# Protein transport protein SEC23 (SEC23B) in Canis lupus

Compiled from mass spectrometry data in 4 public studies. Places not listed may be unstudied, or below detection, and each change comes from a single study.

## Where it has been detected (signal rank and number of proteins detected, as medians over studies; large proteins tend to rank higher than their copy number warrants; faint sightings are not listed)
- endothelial colony-forming cells — rank 1900 of 7200 (1 study)
- mammary tumor — rank 1400 of 2000 (1 study)

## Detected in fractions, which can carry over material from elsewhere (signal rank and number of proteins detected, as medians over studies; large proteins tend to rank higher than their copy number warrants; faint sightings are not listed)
- jejunum, mucus — rank 400 of 3500 (1 study)
- duodenum, mucus — rank 510 of 3300 (1 study)
- ileum, mucus — rank 630 of 3100 (1 study)
- cecum, mucus — rank 680 of 2700 (1 study)
- distal colon, mucus — rank 840 of 3600 (1 study)
- proximal colon, mucus — rank 810 of 3200 (1 study)

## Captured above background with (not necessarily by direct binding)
- streptavidin pull-downs of APEX2 proximity-labelled proteins from MDCK-II cells | Pals1-APEX2-EGFP with H2O2 (0 min) vs no-peroxide control | 5.7-fold (n=3)